Proteins co-purifying with FLAG-PYROXD1 from human HEK293 cells, with NADP+

PYROXD1 is an essential flavoprotein oxidoreductase whose variants cause myopathies in humans. It is proposed to protect the tRNA ligase complex, needed for tRNA splicing and the unfolded protein response, from oxidative inactivation by converting bound NAD(P)H to NAD(P)+. FLAG-tagged PYROXD1 was immunoprecipitated from HEK293 cells with NADP+ included and compared with the same anti-FLAG pull-down from parental cells lacking the tagged protein.

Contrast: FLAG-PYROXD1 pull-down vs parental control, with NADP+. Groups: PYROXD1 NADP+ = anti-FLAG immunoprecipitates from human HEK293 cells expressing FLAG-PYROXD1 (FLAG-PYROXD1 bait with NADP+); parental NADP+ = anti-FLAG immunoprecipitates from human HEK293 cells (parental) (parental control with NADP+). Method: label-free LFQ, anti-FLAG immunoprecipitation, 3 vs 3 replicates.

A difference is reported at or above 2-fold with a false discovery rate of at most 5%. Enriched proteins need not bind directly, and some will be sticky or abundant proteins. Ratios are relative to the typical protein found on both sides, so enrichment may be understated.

Of 1149 proteins tested, 39 were enriched.

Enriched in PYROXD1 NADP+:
gene name	protein id	protein name	factor	consistent replicates
PYROXD1	Q8WU10	Pyridine nucleotide-disulfide oxidoreductase domain-containing protein 1	890x	3/3
MMS19	Q96T76	MMS19 nucleotide excision repair protein homolog	43x	3/3
SKIC2	Q15477	Superkiller complex protein 2	10x	3/3
RTCB	Q9Y3I0	RNA-splicing ligase RtcB homolog	10x	3/3
DNM2	P50570	Dynamin-2	9x	3/3
SKIC3	Q6PGP7	Superkiller complex protein 3	8.8x	3/3
RTRAF	Q9Y224	RNA transcription, translation and transport factor protein	5.9x	3/3
SKIC8	Q9GZS3	Superkiller complex protein 8	4.8x	3/3
PRKDC	P78527	DNA-dependent protein kinase catalytic subunit	4.2x	3/3
DDX1	Q92499	ATP-dependent RNA helicase DDX1	3.9x	3/3
TRIM26	Q12899	Tripartite motif-containing protein 26	3.5x	3/3
XRCC6	P12956	X-ray repair cross-complementing protein 6	3.2x	3/3
CIAO1	O76071	Probable cytosolic iron-sulfur protein assembly protein CIAO1	3.2x	3/3
H4C1	P62805	Histone H4	3x	3/3
CHTOP	Q9Y3Y2	Chromatin target of PRMT1 protein	3x	3/3
XRCC5	P13010	X-ray repair cross-complementing protein 5	2.8x	3/3
POLDIP3	Q9BY77	Polymerase delta-interacting protein 3	2.7x	3/3
MAK16	Q9BXY0	Protein MAK16 homolog	2.6x	3/3
TDRD3	Q9H7E2	Tudor domain-containing protein 3	2.4x	3/3
CSNK1A1	P48729	Casein kinase I isoform alpha	2.4x	3/3
LYAR	Q9NX58	Cell growth-regulating nucleolar protein	2.4x	3/3
DDX17	Q92841	Probable ATP-dependent RNA helicase DDX17	2.3x	3/3
FXR1	P51114	RNA-binding protein FXR1	2.3x	3/3
FXR2	P51116	RNA-binding protein FXR2	2.3x	3/3
XRN1	Q8IZH2	5'-3' exoribonuclease 1	2.2x	3/3
IMPDH1	P20839	Inosine-5'-monophosphate dehydrogenase 1	2.2x	3/3
UBAP2L	Q14157	Ubiquitin-associated protein 2-like	2.2x	3/3
PPP6C	O00743	Serine/threonine-protein phosphatase 6 catalytic subunit	2.2x	2/2
EEF2	P13639	Elongation factor 2	2.2x	3/3
RBM14	Q96PK6	RNA-binding protein 14	2.2x	3/3
WDR46	O15213	WD repeat-containing protein 46	2.1x	3/3
NOL6	Q9H6R4	Nucleolar protein 6	2.1x	3/3
FMR1	Q06787	Fragile X messenger ribonucleoprotein 1	2x	3/3
H2BC21/H2BC3/H2BC17/…	Q16778	Histone H2B type 2-E	2x	3/3
IMPDH2	P12268	Inosine-5'-monophosphate dehydrogenase 2	2x	3/3
FAM98A	Q8NCA5	Protein FAM98A	2x	3/3
RRP12	Q5JTH9	RRP12-like protein	2x	3/3

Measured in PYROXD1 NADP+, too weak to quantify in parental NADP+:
gene	accession	protein name	replicates detected
NFS1	Q9Y697	Cysteine desulfurase	3/3
CIAO2B	Q9Y3D0	Cytosolic iron-sulfur assembly component 2B	3/3

Core components of the tRNA ligase complex, the ligase RTCB together with DDX1 and RTRAF, are among the most enriched proteins, alongside the iron–sulfur assembly factors MMS19, CIAO1, CIAO2B and NFS1. SKI complex subunits and the fragile X protein family (FMR1, FXR1, FXR2) are also enriched.